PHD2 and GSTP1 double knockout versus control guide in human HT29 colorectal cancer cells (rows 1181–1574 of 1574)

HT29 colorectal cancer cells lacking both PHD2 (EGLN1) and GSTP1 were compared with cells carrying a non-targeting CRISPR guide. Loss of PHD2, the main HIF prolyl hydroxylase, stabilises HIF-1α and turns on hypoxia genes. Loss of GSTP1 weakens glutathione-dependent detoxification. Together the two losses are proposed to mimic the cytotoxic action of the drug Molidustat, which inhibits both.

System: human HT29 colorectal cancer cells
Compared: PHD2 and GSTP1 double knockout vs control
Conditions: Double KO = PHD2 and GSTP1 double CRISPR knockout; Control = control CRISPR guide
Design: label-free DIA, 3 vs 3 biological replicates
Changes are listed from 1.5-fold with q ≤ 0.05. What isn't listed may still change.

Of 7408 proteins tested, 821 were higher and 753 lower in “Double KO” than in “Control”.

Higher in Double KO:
TSTD1 [Q8NFU3]  1.7-fold, 3/3 agree
HTRA2 [O43464]  1.7-fold, 3/3 agree
CNST [Q6PJW8]  1.7-fold, 3/3 agree
CD58 [P19256]  1.7-fold, 3/3 agree
MGST2 [Q99735]  1.7-fold, 3/3 agree
EPDR1 [Q9UM22]  1.7-fold, 3/3 agree
MFSD8 [Q8NHS3]  1.7-fold, 3/3 agree
NCEH1 [Q6PIU2]  1.7-fold, 3/3 agree
ZSWIM8 [A7E2V4]  1.7-fold, 3/3 agree
APOOL [Q6UXV4]  1.7-fold, 3/3 agree
UBL3 [O95164]  1.7-fold, 3/3 agree
CARS1 [P49589]  1.7-fold, 3/3 agree
IKBIP [Q70UQ0]  1.7-fold, 3/3 agree
CLIC4 [Q9Y696]  1.7-fold, 3/3 agree
BORCS7 [Q96B45]  1.7-fold, 3/3 agree
GSS [P48637]  1.6-fold, 3/3 agree
CAMK1D [Q8IU85]  1.6-fold, 3/3 agree
RPS27L [Q71UM5]  1.6-fold, 3/3 agree
SLC25A22 [Q9H936]  1.6-fold, 3/3 agree
GPRC5C [Q9NQ84]  1.6-fold, 3/3 agree
MKKS [Q9HB66]  1.6-fold, 3/3 agree
GSTK1 [Q9Y2Q3]  1.6-fold, 3/3 agree
EPM2AIP1 [Q7L775]  1.6-fold, 3/3 agree
TIMM8A [O60220]  1.6-fold, 3/3 agree
SCRN2 [Q96FV2]  1.6-fold, 3/3 agree
PREP [P48147]  1.6-fold, 3/3 agree
SARS1 [P49591]  1.6-fold, 3/3 agree
GDA [Q9Y2T3]  1.6-fold, 3/3 agree
SEMA4B [Q9NPR2]  1.6-fold, 3/3 agree
AGA [P20933]  1.6-fold, 3/3 agree
ATL3 [Q6DD88]  1.6-fold, 3/3 agree
GALT [P07902]  1.6-fold, 3/3 agree
CLN8 [Q9UBY8]  1.6-fold, 3/3 agree
PDXP [Q96GD0]  1.6-fold, 3/3 agree
EPS8L1 [Q8TE68]  1.6-fold, 3/3 agree
TCHH [Q07283]  1.6-fold, 3/3 agree
SGPL1 [O95470]  1.6-fold, 3/3 agree
YIPF5 [Q969M3]  1.6-fold, 3/3 agree
SCARB1 [Q8WTV0]  1.6-fold, 3/3 agree
QSOX1 [O00391]  1.6-fold, 3/3 agree
MANBA [O00462]  1.6-fold, 3/3 agree
HAGH [Q16775]  1.6-fold, 3/3 agree
AP1S2 [P56377]  1.6-fold, 3/3 agree
SLC39A11 [Q8N1S5]  1.6-fold, 3/3 agree
FOXO3 [O43524]  1.6-fold, 3/3 agree
TRAM1 [Q15629]  1.6-fold, 3/3 agree
CLMN [Q96JQ2]  1.6-fold, 3/3 agree
RIGI [O95786]  1.6-fold, 3/3 agree
COQ9 [O75208]  1.6-fold, 3/3 agree
B3GAT3 [O94766]  1.6-fold, 3/3 agree
GPR107 [Q5VW38]  1.6-fold, 3/3 agree
UCHL3 [P15374]  1.6-fold, 3/3 agree
TPD52L1 [Q16890]  1.6-fold, 3/3 agree
CASP4 [P49662]  1.6-fold, 3/3 agree
CRAT [P43155]  1.6-fold, 3/3 agree
ARHGEF2 [Q92974]  1.6-fold, 3/3 agree
CYCS [P99999]  1.6-fold, 3/3 agree
B4GALT7 [Q9UBV7]  1.6-fold, 3/3 agree
ABHD11 [Q8NFV4]  1.6-fold, 3/3 agree
NUDT18 [Q6ZVK8]  1.6-fold, 3/3 agree
CHKB [Q9Y259]  1.6-fold, 3/3 agree
HECA [Q9UBI9]  1.6-fold, 3/3 agree
FAHD1 [Q6P587]  1.6-fold, 3/3 agree
ERLIN2 [O94905]  1.6-fold, 3/3 agree
ITPRIP [Q8IWB1]  1.6-fold, 3/3 agree
CMC1 [Q7Z7K0]  1.6-fold, 3/3 agree
IDH3G [P51553]  1.6-fold, 3/3 agree
FAM3A [P98173]  1.6-fold, 3/3 agree
RINL [Q6ZS11]  1.6-fold, 3/3 agree
BOLA2 [Q9H3K6]  1.6-fold, 3/3 agree
FUT1 [P19526]  1.6-fold, 3/3 agree
FBXL8 [Q96CD0]  1.6-fold, 3/3 agree
MAP1B [P46821]  1.6-fold, 3/3 agree
Mgu [P10746]  1.6-fold, 3/3 agree
DHRS7 [Q9Y394]  1.6-fold, 3/3 agree
RHOF [Q9HBH0]  1.6-fold, 3/3 agree
SLC25A36 [Q96CQ1]  1.6-fold, 2/2 agree
ACSS2 [Q9NR19]  1.6-fold, 3/3 agree
SIKE1 [Q9BRV8]  1.6-fold, 3/3 agree
SUN1 [O94901]  1.6-fold, 3/3 agree
FBLN1 [P23142]  1.6-fold, 3/3 agree
BLOC1S4 [Q9NUP1]  1.6-fold, 3/3 agree
MTX3 [Q5HYI7]  1.6-fold, 3/3 agree
PRRC1 [Q96M27]  1.6-fold, 3/3 agree
MELTF [P08582]  1.6-fold, 3/3 agree
TES [Q9UGI8]  1.6-fold, 3/3 agree
CMBL [Q96DG6]  1.6-fold, 3/3 agree
NPEPPS [P55786]  1.6-fold, 3/3 agree
CPVL [Q9H3G5]  1.6-fold, 3/3 agree
MTRES1 [Q9P0P8]  1.6-fold, 3/3 agree
CYB5A [P00167]  1.6-fold, 3/3 agree
NUDT14 [O95848]  1.6-fold, 3/3 agree
ERP44 [Q9BS26]  1.6-fold, 3/3 agree
CLDN4 [O14493]  1.6-fold, 3/3 agree
YIF1B [Q5BJH7]  1.6-fold, 3/3 agree
BCL2L13 [Q9BXK5]  1.6-fold, 3/3 agree
YARS1 [P54577]  1.6-fold, 3/3 agree
SLC7A1 [P30825]  1.6-fold, 3/3 agree
SYNJ2BP [P57105]  1.6-fold, 3/3 agree
SPRYD4 [Q8WW59]  1.6-fold, 3/3 agree
TMEM65 [Q6PI78]  1.6-fold, 3/3 agree
HLA-E [P13747]  1.6-fold, 3/3 agree
SLC12A9 [Q9BXP2]  1.6-fold, 3/3 agree
GBA2 [Q9HCG7]  1.6-fold, 3/3 agree
NAGLU [P54802]  1.6-fold, 3/3 agree
TICAM1 [Q8IUC6]  1.6-fold, 3/3 agree
PI4K2A [Q9BTU6]  1.6-fold, 3/3 agree
GDI1 [P31150]  1.6-fold, 3/3 agree
ECH1 [Q13011]  1.6-fold, 3/3 agree
NOP10 [Q9NPE3]  1.6-fold, 3/3 agree
ENDOD1 [O94919]  1.6-fold, 3/3 agree
AKAP12 [Q02952]  1.6-fold, 3/3 agree
STARD10 [Q9Y365]  1.6-fold, 3/3 agree
NGLY1 [Q96IV0]  1.6-fold, 3/3 agree
JAK1 [P23458]  1.6-fold, 3/3 agree
GOLGA5 [Q8TBA6]  1.6-fold, 3/3 agree
HDHD2 [Q9H0R4]  1.6-fold, 3/3 agree
HLA-A [P04439]  1.6-fold, 3/3 agree
NR3C1 [P04150]  1.6-fold, 3/3 agree
NPTN [Q9Y639]  1.6-fold, 3/3 agree
MDH2 [P40926]  1.6-fold, 3/3 agree
ATP6V0A1 [Q93050]  1.6-fold, 3/3 agree
S100A10 [P60903]  1.6-fold, 3/3 agree
USP31 [Q70CQ4]  1.6-fold, 3/3 agree
LAMTOR5 [O43504]  1.6-fold, 3/3 agree
LARP6 [Q9BRS8]  1.6-fold, 3/3 agree
PAAF1 [Q9BRP4]  1.6-fold, 3/3 agree
NFKB2 [Q00653]  1.6-fold, 3/3 agree
NUDT5 [Q9UKK9]  1.6-fold, 3/3 agree
TOR4A [Q9NXH8]  1.6-fold, 3/3 agree
FAM241A [Q8N8J7]  1.6-fold, 3/3 agree
SLC33A1 [O00400]  1.6-fold, 3/3 agree
C1orf43 [Q9BWL3]  1.6-fold, 3/3 agree
DDT [P30046]  1.6-fold, 3/3 agree
ENO1 [P06733]  1.6-fold, 3/3 agree
RFX5 [P48382]  1.6-fold, 3/3 agree
COX5B [P10606]  1.6-fold, 3/3 agree
NOL3 [O60936]  1.6-fold, 3/3 agree
TIMM29 [Q9BSF4]  1.6-fold, 3/3 agree
C6orf120 [Q7Z4R8]  1.6-fold, 3/3 agree
PARS2 [Q7L3T8]  1.6-fold, 3/3 agree
PGRMC2 [O15173]  1.6-fold, 3/3 agree
TFG [Q92734]  1.6-fold, 3/3 agree
PRCP [P42785]  1.6-fold, 3/3 agree
TPI1 [P60174]  1.6-fold, 3/3 agree
PLOD3 [O60568]  1.6-fold, 3/3 agree
AGO3 [Q9H9G7]  1.6-fold, 3/3 agree
L2HGDH [Q9H9P8]  1.6-fold, 3/3 agree
NEU1 [Q99519]  1.6-fold, 3/3 agree
PTGR3 [Q8N4Q0]  1.6-fold, 3/3 agree
NQO1 [P15559]  1.6-fold, 3/3 agree
LYPLA2 [O95372]  1.6-fold, 3/3 agree
AFG1L [Q8WV93]  1.6-fold, 3/3 agree
HSD17B8 [Q92506]  1.6-fold, 3/3 agree
LAMTOR2 [Q9Y2Q5]  1.6-fold, 3/3 agree
PYCR1 [P32322]  1.6-fold, 3/3 agree
RALB [P11234]  1.6-fold, 3/3 agree
ABHD6 [Q9BV23]  1.6-fold, 3/3 agree
ITPR3 [Q14573]  1.6-fold, 3/3 agree
GRN [P28799]  1.6-fold, 3/3 agree
KLF4 [O43474]  1.6-fold, 3/3 agree
PTER [Q96BW5]  1.6-fold, 3/3 agree
ALG2 [Q9H553]  1.5-fold, 3/3 agree
EPN3 [Q9H201]  1.5-fold, 2/2 agree
GARS1 [P41250]  1.5-fold, 3/3 agree
STXBP3 [O00186]  1.5-fold, 3/3 agree
RNF213 [Q63HN8]  1.5-fold, 3/3 agree
PAPSS2 [O95340]  1.5-fold, 3/3 agree
IFI35 [P80217]  1.5-fold, 3/3 agree
SLC35E1 [Q96K37]  1.5-fold, 3/3 agree
SERPINB9 [P50453]  1.5-fold, 3/3 agree
PPT2 [Q9UMR5]  1.5-fold, 3/3 agree
CUL7 [Q14999]  1.5-fold, 3/3 agree
SYNGR2 [O43760]  1.5-fold, 3/3 agree
LEMD2 [Q8NC56]  1.5-fold, 3/3 agree
XPNPEP1 [Q9NQW7]  1.5-fold, 3/3 agree
PEX11B [O96011]  1.5-fold, 3/3 agree
PRODH [O43272]  1.5-fold, 3/3 agree
ITM2C [Q9NQX7]  1.5-fold, 3/3 agree
COQ3 [Q9NZJ6]  1.5-fold, 3/3 agree
UQCC2 [Q9BRT2]  1.5-fold, 3/3 agree
CHCHD1 [Q96BP2]  1.5-fold, 3/3 agree
PLIN3 [O60664]  1.5-fold, 3/3 agree
PTRH1 [Q86Y79]  1.5-fold, 3/3 agree
TSPAN9 [O75954]  1.5-fold, 3/3 agree
THEM4 [Q5T1C6]  1.5-fold, 3/3 agree
TRPM4 [Q8TD43]  1.5-fold, 3/3 agree
WIPI1 [Q5MNZ9]  1.5-fold, 3/3 agree
GPAT3 [Q53EU6]  1.5-fold, 3/3 agree
EXD2 [Q9NVH0]  1.5-fold, 3/3 agree
RMDN2 [Q96LZ7]  1.5-fold, 3/3 agree
C6orf132 [Q5T0Z8]  1.5-fold, 3/3 agree
AK2 [P54819]  1.5-fold, 3/3 agree
S100A13 [Q99584]  1.5-fold, 3/3 agree
BMP1 [P13497]  1.5-fold, 3/3 agree
GNPDA2 [Q8TDQ7]  1.5-fold, 3/3 agree
RUFY2 [Q8WXA3]  1.5-fold, 3/3 agree
ARSK [Q6UWY0]  1.5-fold, 3/3 agree
RREB1 [Q92766]  1.5-fold, 3/3 agree
ATP1B1 [P05026]  1.5-fold, 3/3 agree
MIX23 [Q4VC31]  1.5-fold, 3/3 agree
PICALM [Q13492]  1.5-fold, 3/3 agree
FAHD2A [Q96GK7]  1.5-fold, 3/3 agree
HK1 [P19367]  1.5-fold, 3/3 agree
TBC1D10A [Q9BXI6]  1.5-fold, 3/3 agree
FCHSD1 [Q86WN1]  1.5-fold, 3/3 agree
ASL [P04424]  1.5-fold, 3/3 agree
PRKAA2 [P54646]  1.5-fold, 3/3 agree
QPCTL [Q9NXS2]  1.5-fold, 3/3 agree
SEC11C [Q9BY50]  1.5-fold, 3/3 agree
PARP9 [Q8IXQ6]  1.5-fold, 3/3 agree
CD99 [P14209]  1.5-fold, 3/3 agree
ATXN3 [P54252]  1.5-fold, 3/3 agree
SDHC [Q99643]  1.5-fold, 3/3 agree
DGAT1 [O75907]  1.5-fold, 3/3 agree
EMC3 [Q9P0I2]  1.5-fold, 3/3 agree
UACA [Q9BZF9]  1.5-fold, 3/3 agree
AMPD3 [Q01432]  1.5-fold, 3/3 agree
ALDH1A3 [P47895]  1.5-fold, 3/3 agree
PIP4K2C [Q8TBX8]  1.5-fold, 3/3 agree
ATRN [O75882]  1.5-fold, 3/3 agree
NAGK [Q9UJ70]  1.5-fold, 3/3 agree
ALG11 [Q2TAA5]  1.5-fold, 3/3 agree
WDR13 [Q9H1Z4]  1.5-fold, 3/3 agree
ANXA2 [P07355]  1.5-fold, 3/3 agree
STXBP2 [Q15833]  1.5-fold, 3/3 agree
ETFB [P38117]  1.5-fold, 3/3 agree
DOP1B [Q9Y3R5]  1.5-fold, 3/3 agree
CPNE7 [Q9UBL6]  1.5-fold, 3/3 agree
AAMDC [Q9H7C9]  1.5-fold, 3/3 agree
OCIAD1 [Q9NX40]  1.5-fold, 3/3 agree
ACADS [P16219]  1.5-fold, 3/3 agree
SSH3 [Q8TE77]  1.5-fold, 3/3 agree
GAPDH [P04406]  1.5-fold, 3/3 agree
TOM1 [O60784]  1.5-fold, 3/3 agree
GALE [Q14376]  1.5-fold, 3/3 agree
CCNYL1 [Q8N7R7]  1.5-fold, 3/3 agree
ITPR2 [Q14571]  1.5-fold, 3/3 agree
ULBP3 [Q9BZM4]  1.5-fold, 3/3 agree
CALM1/CALM2/CALM3 [P0DP23]  1.5-fold, 3/3 agree
DDX59 [Q5T1V6]  1.5-fold, 3/3 agree
PRAF2 [O60831]  1.5-fold, 3/3 agree
TTC13 [Q8NBP0]  1.5-fold, 3/3 agree
COX19 [Q49B96]  1.5-fold, 3/3 agree
DKC1 [O60832]  1.5-fold, 3/3 agree
CD151 [P48509]  1.5-fold, 3/3 agree
CKB [P12277]  1.5-fold, 3/3 agree
PNPLA6 [Q8IY17]  1.5-fold, 3/3 agree
TXNDC17 [Q9BRA2]  1.5-fold, 3/3 agree
FAM169A [Q9Y6X4]  1.5-fold, 3/3 agree
NCSTN [Q92542]  1.5-fold, 3/3 agree
FUT8 [Q9BYC5]  1.5-fold, 3/3 agree

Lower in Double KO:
PTPN13 [Q12923]  1.6-fold, 2/2 agree
ALKBH2 [Q6NS38]  1.6-fold, 3/3 agree
POC5 [Q8NA72]  1.6-fold, 3/3 agree
TIFA [Q96CG3]  1.6-fold, 3/3 agree
PINX1 [Q96BK5]  1.6-fold, 3/3 agree
MKLN1 [Q9UL63]  1.6-fold, 3/3 agree
GEMIN4 [P57678]  1.6-fold, 3/3 agree
ZNF326 [Q5BKZ1]  1.6-fold, 3/3 agree
SIRT1 [Q96EB6]  1.6-fold, 3/3 agree
PIAS4 [Q8N2W9]  1.6-fold, 3/3 agree
C9orf78 [Q9NZ63]  1.6-fold, 3/3 agree
TMEM237 [Q96Q45]  1.6-fold, 3/3 agree
RIOK2 [Q9BVS4]  1.6-fold, 3/3 agree
PARP2 [Q9UGN5]  1.6-fold, 3/3 agree
TTI2 [Q6NXR4]  1.6-fold, 3/3 agree
USP38 [Q8NB14]  1.6-fold, 3/3 agree
HSPH1 [Q92598]  1.6-fold, 3/3 agree
UCK1 [Q9HA47]  1.6-fold, 2/2 agree
CFAP97 [Q9P2B7]  1.6-fold, 3/3 agree
SMG7 [Q92540]  1.6-fold, 3/3 agree
C1orf226 [A1L170]  1.6-fold, 2/2 agree
SUGP2 [Q8IX01]  1.6-fold, 3/3 agree
NUFIP1 [Q9UHK0]  1.6-fold, 3/3 agree
DST [Q03001]  1.6-fold, 3/3 agree
UBR5 [O95071]  1.6-fold, 3/3 agree
IFT122 [Q9HBG6]  1.6-fold, 2/2 agree
HSPA14 [Q0VDF9]  1.6-fold, 3/3 agree
MIPEP [Q99797]  1.6-fold, 3/3 agree
SMARCA5 [O60264]  1.6-fold, 3/3 agree
PDCL [Q13371]  1.6-fold, 3/3 agree
ARMC6 [Q6NXE6]  1.6-fold, 3/3 agree
PHLDB2 [Q86SQ0]  1.6-fold, 3/3 agree
TPGS1 [Q6ZTW0]  1.6-fold, 3/3 agree
JADE3 [Q92613]  1.6-fold, 3/3 agree
CFL2 [Q9Y281]  1.6-fold, 3/3 agree
XRCC4 [Q13426]  1.6-fold, 3/3 agree
CD320 [Q9NPF0]  1.6-fold, 3/3 agree
MTFR2 [Q6P444]  1.6-fold, 3/3 agree
TUBGCP4 [Q9UGJ1]  1.6-fold, 3/3 agree
NME7 [Q9Y5B8]  1.6-fold, 3/3 agree
USP48 [Q86UV5]  1.6-fold, 3/3 agree
TOP2B [Q02880]  1.6-fold, 3/3 agree
UBL5 [Q9BZL1]  1.6-fold, 3/3 agree
HAT1 [O14929]  1.6-fold, 3/3 agree
TRIM24 [O15164]  1.6-fold, 3/3 agree
MVD [P53602]  1.6-fold, 3/3 agree
SDC1 [P18827]  1.6-fold, 3/3 agree
P3H3 [Q8IVL6]  1.6-fold, 3/3 agree
DGCR8 [Q8WYQ5]  1.6-fold, 3/3 agree
RTN4R [Q9BZR6]  1.6-fold, 3/3 agree
ARID2 [Q68CP9]  1.6-fold, 3/3 agree
FANCL [Q9NW38]  1.6-fold, 3/3 agree
GLUL [P15104]  1.6-fold, 3/3 agree
RSBN1L [Q6PCB5]  1.6-fold, 3/3 agree
DDX39A [O00148]  1.6-fold, 3/3 agree
AFG2A [Q8NB90]  1.6-fold, 3/3 agree
SKI [P12755]  1.5-fold, 3/3 agree
COMMD4 [Q9H0A8]  1.5-fold, 3/3 agree
KDM2B [Q8NHM5]  1.5-fold, 3/3 agree
CLK2 [P49760]  1.5-fold, 3/3 agree
VRK3 [Q8IV63]  1.5-fold, 3/3 agree
LARP4 [Q71RC2]  1.5-fold, 3/3 agree
DHX37 [Q8IY37]  1.5-fold, 3/3 agree
NPRL3 [Q12980]  1.5-fold, 3/3 agree
DIAPH3 [Q9NSV4]  1.5-fold, 3/3 agree
ZMYM3 [Q14202]  1.5-fold, 3/3 agree
TDP2 [O95551]  1.5-fold, 3/3 agree
KLF16 [Q9BXK1]  1.5-fold, 3/3 agree
KCTD17 [Q8N5Z5]  1.5-fold, 3/3 agree
DDX20 [Q9UHI6]  1.5-fold, 3/3 agree
RABGGTB [P53611]  1.5-fold, 3/3 agree
PRRX2 [Q99811]  1.5-fold, 3/3 agree
LUC7L3 [O95232]  1.5-fold, 3/3 agree
RANGAP1 [P46060]  1.5-fold, 3/3 agree
BMP2K [Q9NSY1]  1.5-fold, 3/3 agree
DHX30 [Q7L2E3]  1.5-fold, 3/3 agree
PHC3 [Q8NDX5]  1.5-fold, 3/3 agree
WDR62 [O43379]  1.5-fold, 3/3 agree
KAT7 [O95251]  1.5-fold, 3/3 agree
KLHL18 [O94889]  1.5-fold, 3/3 agree
SAP30 [O75446]  1.5-fold, 3/3 agree
MID1 [O15344]  1.5-fold, 3/3 agree
ZNF281 [Q9Y2X9]  1.5-fold, 3/3 agree
WAC [Q9BTA9]  1.5-fold, 3/3 agree
HSF2 [Q03933]  1.5-fold, 3/3 agree
BRAT1 [Q6PJG6]  1.5-fold, 3/3 agree
ZNF627 [Q7L945]  1.5-fold, 3/3 agree
ANKMY2 [Q8IV38]  1.5-fold, 3/3 agree
DICER1 [Q9UPY3]  1.5-fold, 3/3 agree
IMPDH1 [P20839]  1.5-fold, 3/3 agree
MND1 [Q9BWT6]  1.5-fold, 3/3 agree
GPATCH4 [Q5T3I0]  1.5-fold, 3/3 agree
RNF20 [Q5VTR2]  1.5-fold, 3/3 agree
KCTD14 [Q9BQ13]  1.5-fold, 3/3 agree
CDAN1 [Q8IWY9]  1.5-fold, 3/3 agree
NUDT12 [Q9BQG2]  1.5-fold, 3/3 agree
PLCG1 [P19174]  1.5-fold, 3/3 agree
SLC38A5 [Q8WUX1]  1.5-fold, 3/3 agree
SUMO3 [P55854]  1.5-fold, 3/3 agree
ISCA1 [Q9BUE6]  1.5-fold, 3/3 agree
C1orf174 [Q8IYL3]  1.5-fold, 3/3 agree
ZDHHC7 [Q9NXF8]  1.5-fold, 3/3 agree
ZNF644 [Q9H582]  1.5-fold, 3/3 agree
PAWR [Q96IZ0]  1.5-fold, 3/3 agree
SINHCAF [Q9NP50]  1.5-fold, 3/3 agree
RIOX2 [Q8IUF8]  1.5-fold, 3/3 agree
RFC1 [P35251]  1.5-fold, 3/3 agree
AP1S1 [P61966]  1.5-fold, 3/3 agree
MNX1 [P50219]  1.5-fold, 3/3 agree
KBTBD4 [Q9NVX7]  1.5-fold, 3/3 agree
PAPOLA [P51003]  1.5-fold, 3/3 agree
SYTL3 [Q4VX76]  1.5-fold, 3/3 agree
PTOV1 [Q86YD1]  1.5-fold, 3/3 agree
EIF2D [P41214]  1.5-fold, 3/3 agree
CHMP1A [Q9HD42]  1.5-fold, 3/3 agree
GPCPD1 [Q9NPB8]  1.5-fold, 3/3 agree
CRIPT [Q9P021]  1.5-fold, 3/3 agree
GRHL2 [Q6ISB3]  1.5-fold, 3/3 agree
CSPP1 [Q1MSJ5]  1.5-fold, 3/3 agree
STAG2 [Q8N3U4]  1.5-fold, 3/3 agree
MACIR [Q96GV9]  1.5-fold, 3/3 agree
CARD10 [Q9BWT7]  1.5-fold, 2/2 agree
RNF25 [Q96BH1]  1.5-fold, 3/3 agree
TIMM23 [O14925]  1.5-fold, 3/3 agree
SMTN [P53814]  1.5-fold, 3/3 agree
KLHL42 [Q9P2K6]  1.5-fold, 3/3 agree
ABCB10 [Q9NRK6]  1.5-fold, 3/3 agree
TNIP2 [Q8NFZ5]  1.5-fold, 3/3 agree
FOXK2 [Q01167]  1.5-fold, 3/3 agree
SMARCD1 [Q96GM5]  1.5-fold, 3/3 agree
NSMAF [Q92636]  1.5-fold, 3/3 agree
KANSL2 [Q9H9L4]  1.5-fold, 3/3 agree
ACLY [P53396]  1.5-fold, 3/3 agree
PPP2R5C [Q13362]  1.5-fold, 3/3 agree
HMG20B [Q9P0W2]  1.5-fold, 3/3 agree
SOCS6 [O14544]  1.5-fold, 3/3 agree
TRMT2A [Q8IZ69]  1.5-fold, 3/3 agree
TCTN3 [Q6NUS6]  1.5-fold, 3/3 agree
IFIT5 [Q13325]  1.5-fold, 3/3 agree
UBE2A [P49459]  1.5-fold, 3/3 agree
TNRC6C [Q9HCJ0]  1.5-fold, 3/3 agree
FXR1 [P51114]  1.5-fold, 3/3 agree